**Tb927.11.3340, RNA-binding protein 34, putative in Trypanosoma brucei**

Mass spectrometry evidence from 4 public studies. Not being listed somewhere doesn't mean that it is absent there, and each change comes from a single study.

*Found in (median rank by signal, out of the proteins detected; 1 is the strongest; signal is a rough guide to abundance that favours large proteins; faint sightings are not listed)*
* bloodstream form — #2200 of 3900 (1 study)
* cultured cells — #2400 of 3800 (2 studies, 2300 to 2400)

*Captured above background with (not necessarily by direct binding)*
* eYFP-MVP1 pull-down vs untagged parental control, Triton X-100 low salt, in anti-GFP pull-downs from procyclic-form Trypanosoma brucei brucei cells: 3.4x (n=3)